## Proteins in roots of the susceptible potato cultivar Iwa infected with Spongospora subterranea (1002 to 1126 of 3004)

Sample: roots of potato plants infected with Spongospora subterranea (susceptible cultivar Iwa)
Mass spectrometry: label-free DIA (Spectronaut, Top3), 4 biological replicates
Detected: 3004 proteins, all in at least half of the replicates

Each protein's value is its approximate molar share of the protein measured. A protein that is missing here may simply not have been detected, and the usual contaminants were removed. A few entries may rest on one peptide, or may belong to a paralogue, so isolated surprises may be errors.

{"Rank": 1002, "Id": "M1CJS2", "Name": "Profilin", "Organism": "Solanum tuberosum", "Abundance (ppm)": 250}
{"Rank": 1003, "Id": "A0A0H5RJ84", "Name": "Peptidyl-prolyl cis-trans isomerase", "Organism": "Spongospora subterranea", "Abundance (ppm)": 250}
{"Rank": 1004, "Id": "LOC102586925", "Name": "Zinc finger protein", "Organism": "Solanum tuberosum", "Abundance (ppm)": 250}
{"Rank": 1005, "Id": "LOC102599962", "Name": "Gamma aminobutyrate transaminase isoform1", "Organism": "Solanum tuberosum", "Abundance (ppm)": 250}
{"Rank": 1006, "Id": "LOC102605105", "Name": "Glycerophosphodiester phosphodiesterase", "Organism": "Solanum tuberosum", "Abundance (ppm)": 250}
{"Rank": 1007, "Id": "M1BFR5", "Name": "mRNA cap-binding protein", "Organism": "Solanum tuberosum", "Abundance (ppm)": 250}
{"Rank": 1008, "Id": "LOC102595552", "Name": "Oxidoreductase", "Organism": "Solanum tuberosum", "Abundance (ppm)": 250}
{"Rank": 1009, "Id": "M1C7V6", "Name": "Chaperonin-60 beta subunit", "Organism": "Solanum tuberosum", "Abundance (ppm)": 250}
{"Rank": 1010, "Id": "LOC102594500", "Name": "Cytochrome C oxidase polypeptide vib", "Organism": "Solanum tuberosum", "Abundance (ppm)": 250}
{"Rank": 1011, "Id": "LOC102602647", "Name": "Peptide N-glycanase", "Organism": "Solanum tuberosum", "Abundance (ppm)": 250}
{"Rank": 1012, "Id": "M1BXJ2", "Name": "Branched-chain-amino-acid aminotransferase", "Organism": "Solanum tuberosum", "Abundance (ppm)": 250}
{"Rank": 1013, "Id": "M0ZRX7", "Name": "Protein disulfide isomerase", "Organism": "Solanum tuberosum", "Abundance (ppm)": 250}
{"Rank": 1014, "Id": "LOC102591037", "Name": "Pathogen-related protein", "Organism": "Solanum tuberosum", "Abundance (ppm)": 250}
{"Rank": 1015, "Id": "LOC102602931", "Name": "Dihydrolipoyllysine-residue succinyltransferase", "Organism": "Solanum tuberosum", "Abundance (ppm)": 250}
{"Rank": 1016, "Id": "M1AE74", "Name": "Lactoylglutathione lyase", "Organism": "Solanum tuberosum", "Abundance (ppm)": 250}
{"Rank": 1017, "Id": "LOC102582623", "Name": "Alpha-galactosidase", "Organism": "Solanum tuberosum", "Abundance (ppm)": 250}
{"Rank": 1018, "Id": "LOC102591695", "Name": "UDP-glucosyltransferase family 1 protein", "Organism": "Solanum tuberosum", "Abundance (ppm)": 250}
{"Rank": 1019, "Id": "LOC102589744", "Name": "Cystathionine gamma-synthase", "Organism": "Solanum tuberosum", "Abundance (ppm)": 240}
{"Rank": 1020, "Id": "LOC102603718", "Name": "Uclacyanin-2", "Organism": "Solanum tuberosum", "Abundance (ppm)": 240}
{"Rank": 1021, "Id": "LOC102589579", "Name": "HIPL1 protein", "Organism": "Solanum tuberosum", "Abundance (ppm)": 240}
{"Rank": 1022, "Id": "LOC102594073", "Name": "Peroxidase", "Organism": "Solanum tuberosum", "Abundance (ppm)": 240}
{"Rank": 1023, "Id": "LOC102584791", "Name": "Alcohol dehydrogenase", "Organism": "Solanum tuberosum", "Abundance (ppm)": 240}
{"Rank": 1024, "Id": "CPA", "Name": "N-carbamoylputrescine amidase", "Organism": "Solanum tuberosum", "Abundance (ppm)": 240}
{"Rank": 1025, "Id": "LOC102594314", "Name": "Peroxidase", "Organism": "Solanum tuberosum", "Abundance (ppm)": 240}
{"Rank": 1026, "Id": "M1A6K3", "Name": "26S proteasome non-ATPase regulatory subunit 3", "Organism": "Solanum tuberosum", "Abundance (ppm)": 240}
{"Rank": 1027, "Id": "M1C4Z8", "Name": "Calreticulin", "Organism": "Solanum tuberosum", "Abundance (ppm)": 240}
{"Rank": 1028, "Id": "LOC102581934", "Name": "Nucleosome assembly protein 1 4", "Organism": "Solanum tuberosum", "Abundance (ppm)": 240}
{"Rank": 1029, "Id": "M1C8L6", "Name": "Ubiquitin receptor RAD23", "Organism": "Solanum tuberosum", "Abundance (ppm)": 240}
{"Rank": 1030, "Id": "M1AV21", "Name": "Membrane channel protein", "Organism": "Solanum tuberosum", "Abundance (ppm)": 240}
{"Rank": 1031, "Id": "LOC102591883", "Name": "2-oxoglutarate dehydrogenase", "Organism": "Solanum tuberosum", "Abundance (ppm)": 240}
{"Rank": 1032, "Id": "LOC102599069", "Name": "UDP-glucosyltransferase", "Organism": "Solanum tuberosum", "Abundance (ppm)": 240}
{"Rank": 1033, "Id": "SnRK2.4", "Name": "Osmotic stress-activated protein kinase", "Organism": "Solanum tuberosum", "Abundance (ppm)": 240}
{"Rank": 1034, "Id": "M1AUM4", "Name": "Uro-adherence factor A", "Organism": "Solanum tuberosum", "Abundance (ppm)": 240}
{"Rank": 1035, "Id": "LOC102579593", "Name": "Kinase", "Organism": "Solanum tuberosum", "Abundance (ppm)": 240}
{"Rank": 1036, "Id": "LOC102597869", "Name": "ADP-ribosylation factor", "Organism": "Solanum tuberosum", "Abundance (ppm)": 240}
{"Rank": 1037, "Id": "M1CKG6", "Name": "Hyoscyamine 6-dioxygenase", "Organism": "Solanum tuberosum", "Abundance (ppm)": 240}
{"Rank": 1038, "Id": "M1BDK7", "Name": "4-alpha-glucanotransferase", "Organism": "Solanum tuberosum", "Abundance (ppm)": 240}
{"Rank": 1039, "Id": "LOC102597338", "Name": "Gamma-glutamyl transferase", "Organism": "Solanum tuberosum", "Abundance (ppm)": 240}
{"Rank": 1040, "Id": "LOC102587640", "Name": "Mitochondrial phosphate carrier protein", "Organism": "Solanum tuberosum", "Abundance (ppm)": 240}
{"Rank": 1041, "Id": "METK2", "Name": "S-adenosylmethionine synthase 2", "Organism": "Solanum tuberosum", "Abundance (ppm)": 240}
{"Rank": 1042, "Id": "LOC102577655", "Name": "ALY protein", "Organism": "Solanum tuberosum", "Abundance (ppm)": 240}
{"Rank": 1043, "Id": "LOC102579288", "Name": "Aspartic proteinase nepenthesin-1", "Organism": "Solanum tuberosum", "Abundance (ppm)": 240}
{"Rank": 1044, "Id": "LOC102585145", "Name": "Polyadenylate-binding protein", "Organism": "Solanum tuberosum", "Abundance (ppm)": 240}
{"Rank": 1045, "Id": "LOC102580817", "Name": "Cysteine protease 14", "Organism": "Solanum tuberosum", "Abundance (ppm)": 240}
{"Rank": 1046, "Id": "M1C421", "Name": "AIR synthase", "Organism": "Solanum tuberosum", "Abundance (ppm)": 240}
{"Rank": 1047, "Id": "LOC107059161", "Name": "Major latex", "Organism": "Solanum tuberosum", "Abundance (ppm)": 240}
{"Rank": 1048, "Id": "M1ADJ9", "Name": "Calcium lipid binding protein", "Organism": "Solanum tuberosum", "Abundance (ppm)": 240}
{"Rank": 1049, "Id": "M1AS85", "Name": "Eukaryotic translation initiation factor 4F / eIF-4F, putative", "Organism": "Solanum tuberosum", "Abundance (ppm)": 240}
{"Rank": 1050, "Id": "LOC102587721", "Name": "ATOZI1", "Organism": "Solanum tuberosum", "Abundance (ppm)": 240}
{"Rank": 1051, "Id": "LOC102583884", "Name": "Heat shock protein 70 (HSP70)-interacting protein", "Organism": "Solanum tuberosum", "Abundance (ppm)": 240}
{"Rank": 1052, "Id": "LOC102593361", "Name": "Deacetylase", "Organism": "Solanum tuberosum", "Abundance (ppm)": 240}
{"Rank": 1053, "Id": "LOC102595685", "Name": "Caffeoyl-CoA O-methyltransferase", "Organism": "Solanum tuberosum", "Abundance (ppm)": 240}
{"Rank": 1054, "Id": "LOC102602349", "Name": "Peptidyl-prolyl cis-trans isomerase", "Organism": "Solanum tuberosum", "Abundance (ppm)": 240}
{"Rank": 1055, "Id": "LOC102580845", "Name": "ATPREP1", "Organism": "Solanum tuberosum", "Abundance (ppm)": 240}
{"Rank": 1056, "Id": "LOC102605325", "Name": "Thioredoxin family Trp26", "Organism": "Solanum tuberosum", "Abundance (ppm)": 240}
{"Rank": 1057, "Id": "LOC102580808", "Name": "Heat shock protein 70", "Organism": "Solanum tuberosum", "Abundance (ppm)": 240}
{"Rank": 1058, "Id": "LOC102604152", "Name": "Hydroxyproline-rich glycoprotein family protein", "Organism": "Solanum tuberosum", "Abundance (ppm)": 240}
{"Rank": 1059, "Id": "LOC102587245", "Name": "Eukaryotic translation initiation factor", "Organism": "Solanum tuberosum", "Abundance (ppm)": 240}
{"Rank": 1060, "Id": "LOC102605773", "Name": "Phosphotransferase", "Organism": "Solanum tuberosum", "Abundance (ppm)": 240}
{"Rank": 1061, "Id": "LOC102593402", "Name": "Hyoscyamine 6-dioxygenase", "Organism": "Solanum tuberosum", "Abundance (ppm)": 240}
{"Rank": 1062, "Id": "M1ANP1", "Name": "Peptidase, trypsin-like serine and cysteine proteases", "Organism": "Solanum tuberosum", "Abundance (ppm)": 240}
{"Rank": 1063, "Id": "LOC102580744", "Name": "Biotin carboxylase", "Organism": "Solanum tuberosum", "Abundance (ppm)": 240}
{"Rank": 1064, "Id": "M1CN57", "Name": "Glutathione S-transferase T5", "Organism": "Solanum tuberosum", "Abundance (ppm)": 240}
{"Rank": 1065, "Id": "LOC102590244", "Name": "Fasciclin-like arabinogalactan protein 14", "Organism": "Solanum tuberosum", "Abundance (ppm)": 240}
{"Rank": 1066, "Id": "LOC102601902", "Name": "V-type proton ATPase subunit H", "Organism": "Solanum tuberosum", "Abundance (ppm)": 240}
{"Rank": 1067, "Id": "LOC102591696", "Name": "Uncharacterized protein", "Organism": "Solanum tuberosum", "Abundance (ppm)": 240}
{"Rank": 1068, "Id": "M1D6S7", "Name": "Beta-fructofuranosidase, cell wall isozyme", "Organism": "Solanum tuberosum", "Abundance (ppm)": 240}
{"Rank": 1069, "Id": "LOC102592263", "Name": "Clostridium pasteurianum ferredoxin homolog", "Organism": "Solanum tuberosum", "Abundance (ppm)": 240}
{"Rank": 1070, "Id": "LOC102602088", "Name": "Nucleosome assembly protein 1 2", "Organism": "Solanum tuberosum", "Abundance (ppm)": 240}
{"Rank": 1071, "Id": "LOC102601570", "Name": "Beta-glucosidase", "Organism": "Solanum tuberosum", "Abundance (ppm)": 240}
{"Rank": 1072, "Id": "M1B451", "Name": "U2 small nuclear ribonucleoprotein A", "Organism": "Solanum tuberosum", "Abundance (ppm)": 240}
{"Rank": 1073, "Id": "LOC102584719", "Name": "Transporter", "Organism": "Solanum tuberosum", "Abundance (ppm)": 240}
{"Rank": 1074, "Id": "LOC102592199", "Name": "ER Phosphatidate Phosphatase", "Organism": "Solanum tuberosum", "Abundance (ppm)": 230}
{"Rank": 1075, "Id": "PAL-1", "Name": "Phenylalanine ammonia-lyase 1", "Organism": "Solanum tuberosum", "Abundance (ppm)": 230}
{"Rank": 1076, "Id": "LOC102591229", "Name": "Proton pump interactor 1", "Organism": "Solanum tuberosum", "Abundance (ppm)": 230}
{"Rank": 1077, "Id": "LOC102591068", "Name": "Carboxylic ester hydrolase", "Organism": "Solanum tuberosum", "Abundance (ppm)": 230}
{"Rank": 1078, "Id": "LOC102581683", "Name": "Carbonic anhydrase", "Organism": "Solanum tuberosum", "Abundance (ppm)": 230}
{"Rank": 1079, "Id": "LOC102600664", "Name": "Germin-like protein", "Organism": "Solanum tuberosum", "Abundance (ppm)": 230}
{"Rank": 1080, "Id": "M1A273", "Name": "Beta-glucosidase", "Organism": "Solanum tuberosum", "Abundance (ppm)": 230}
{"Rank": 1081, "Id": "LOC102588688", "Name": "60S ribosomal protein L10, mitochondrial", "Organism": "Solanum tuberosum", "Abundance (ppm)": 230}
{"Rank": 1082, "Id": "LOC102597490", "Name": "Alkaline/neutral invertase", "Organism": "Solanum tuberosum", "Abundance (ppm)": 230}
{"Rank": 1083, "Id": "PRP1", "Name": "Probable glutathione S-transferase", "Organism": "Solanum tuberosum", "Abundance (ppm)": 230}
{"Rank": 1084, "Id": "VPE2", "Name": "Vacoular processing enzyme 1", "Organism": "Solanum tuberosum", "Abundance (ppm)": 230}
{"Rank": 1085, "Id": "LOC102579476", "Name": "Transcription factor", "Organism": "Solanum tuberosum", "Abundance (ppm)": 230}
{"Rank": 1086, "Id": "LOC102586950", "Name": "Glyoxalase II", "Organism": "Solanum tuberosum", "Abundance (ppm)": 230}
{"Rank": 1087, "Id": "M1D4R4", "Name": "Mavicyanin", "Organism": "Solanum tuberosum", "Abundance (ppm)": 230}
{"Rank": 1088, "Id": "LOC102581877", "Name": "Villin-3", "Organism": "Solanum tuberosum", "Abundance (ppm)": 230}
{"Rank": 1089, "Id": "M1B397", "Name": "SUMO", "Organism": "Solanum tuberosum", "Abundance (ppm)": 230}
{"Rank": 1090, "Id": "LOC102586427", "Name": "Peptidyl-prolyl cis-trans isomerase", "Organism": "Solanum tuberosum", "Abundance (ppm)": 230}
{"Rank": 1091, "Id": "M1BZY3", "Name": "Polygalacturonase", "Organism": "Solanum tuberosum", "Abundance (ppm)": 230}
{"Rank": 1092, "Id": "M1B064", "Name": "Pleiotropic drug resistance protein 1", "Organism": "Solanum tuberosum", "Abundance (ppm)": 230}
{"Rank": 1093, "Id": "LOC102586162", "Name": "Cysteine desulfurylase", "Organism": "Solanum tuberosum", "Abundance (ppm)": 230}
{"Rank": 1094, "Id": "LOC102579434", "Name": "3-hydroxyacyl-CoA dehydrogenase", "Organism": "Solanum tuberosum", "Abundance (ppm)": 230}
{"Rank": 1095, "Id": "LOC102599444", "Name": "Protein SGT1 homolog", "Organism": "Solanum tuberosum", "Abundance (ppm)": 230}
{"Rank": 1096, "Id": "LOC102586216", "Name": "Serine-threonine kinase receptor-associated protein", "Organism": "Solanum tuberosum", "Abundance (ppm)": 230}
{"Rank": 1097, "Id": "UCP", "Name": "Mitochondrial uncoupling protein", "Organism": "Solanum tuberosum", "Abundance (ppm)": 230}
{"Rank": 1098, "Id": "A0A0H5RJN2", "Name": "Transketolase", "Organism": "Spongospora subterranea", "Abundance (ppm)": 230}
{"Rank": 1099, "Id": "M1A2Y2", "Name": "NADH dehydrogenase", "Organism": "Solanum tuberosum", "Abundance (ppm)": 230}
{"Rank": 1100, "Id": "LOC102580921", "Name": "Seryl-tRNA synthetase", "Organism": "Solanum tuberosum", "Abundance (ppm)": 230}
{"Rank": 1101, "Id": "LOC102586219", "Name": "Purple acid phosphatase", "Organism": "Solanum tuberosum", "Abundance (ppm)": 230}
{"Rank": 1102, "Id": "LOC102589113", "Name": "Cell division control protein", "Organism": "Solanum tuberosum", "Abundance (ppm)": 230}
{"Rank": 1103, "Id": "LOC102605897", "Name": "Universal stress protein", "Organism": "Solanum tuberosum", "Abundance (ppm)": 230}
{"Rank": 1104, "Id": "LOC102601134", "Name": "Heat shock 70 kDa protein", "Organism": "Solanum tuberosum", "Abundance (ppm)": 230}
{"Rank": 1105, "Id": "LOC102594927", "Name": "Ef-hand calcium binding protein", "Organism": "Solanum tuberosum", "Abundance (ppm)": 230}
{"Rank": 1106, "Id": "LOC102591042", "Name": "Glutathione peroxidase", "Organism": "Solanum tuberosum", "Abundance (ppm)": 230}
{"Rank": 1107, "Id": "LOC102580875", "Name": "Fiber protein Fb19", "Organism": "Solanum tuberosum", "Abundance (ppm)": 230}
{"Rank": 1108, "Id": "orfB", "Name": "Mitochondrial protein YMF19", "Organism": "Solanum tuberosum", "Abundance (ppm)": 220}
{"Rank": 1109, "Id": "M1CSU8", "Name": "Nascent polypeptide-associated complex subunit beta", "Organism": "Solanum tuberosum", "Abundance (ppm)": 220}
{"Rank": 1110, "Id": "A0A0H5R4D2", "Name": "Glucose 1-dehydrogenase", "Organism": "Spongospora subterranea", "Abundance (ppm)": 220}
{"Rank": 1111, "Id": "LOC102601040", "Name": "Glutathione S-transferase", "Organism": "Solanum tuberosum", "Abundance (ppm)": 220}
{"Rank": 1112, "Id": "LOC102589496", "Name": "Vacuolar proton pump subunit B", "Organism": "Solanum tuberosum", "Abundance (ppm)": 220}
{"Rank": 1113, "Id": "LOC102581669", "Name": "Peroxidase", "Organism": "Solanum tuberosum", "Abundance (ppm)": 220}
{"Rank": 1114, "Id": "LOC102592981", "Name": "OMPdecase", "Organism": "Solanum tuberosum", "Abundance (ppm)": 220}
{"Rank": 1115, "Id": "LOC102596756", "Name": "Eukaryotic peptide chain release factor subunit 1-3", "Organism": "Solanum tuberosum", "Abundance (ppm)": 220}
{"Rank": 1116, "Id": "LOC102600306", "Name": "Glutathione peroxidase", "Organism": "Solanum tuberosum", "Abundance (ppm)": 220}
{"Rank": 1117, "Id": "LOC102601607", "Name": "Purple acid phosphatase", "Organism": "Solanum tuberosum", "Abundance (ppm)": 220}
{"Rank": 1118, "Id": "M1C5D7", "Name": "Dehydroascorbate reductase", "Organism": "Solanum tuberosum", "Abundance (ppm)": 220}
{"Rank": 1119, "Id": "LOC102587729", "Name": "Formyltetrahydrofolate synthetase", "Organism": "Solanum tuberosum", "Abundance (ppm)": 220}
{"Rank": 1120, "Id": "LOC102585477", "Name": "Polygalacturonase inhibiting protein", "Organism": "Solanum tuberosum", "Abundance (ppm)": 220}
{"Rank": 1121, "Id": "LOC102590363", "Name": "NADH-ubiquinone oxidoreductase B16.6 subunit", "Organism": "Solanum tuberosum", "Abundance (ppm)": 220}
{"Rank": 1122, "Id": "LOC102603540", "Name": "AMP dependent ligase", "Organism": "Solanum tuberosum", "Abundance (ppm)": 220}
{"Rank": 1123, "Id": "M1D2J3", "Name": "Glutathione S-transferase/peroxidase", "Organism": "Solanum tuberosum", "Abundance (ppm)": 220}
{"Rank": 1124, "Id": "M1B2H0", "Name": "Ribose-phosphate pyrophosphokinase", "Organism": "Solanum tuberosum", "Abundance (ppm)": 220}
{"Rank": 1125, "Id": "LOC102601129", "Name": "Arabinogalactan protein 2", "Organism": "Solanum tuberosum", "Abundance (ppm)": 220}
{"Rank": 1126, "Id": "LOC102602951", "Name": "Nodulation receptor kinase", "Organism": "Solanum tuberosum", "Abundance (ppm)": 220}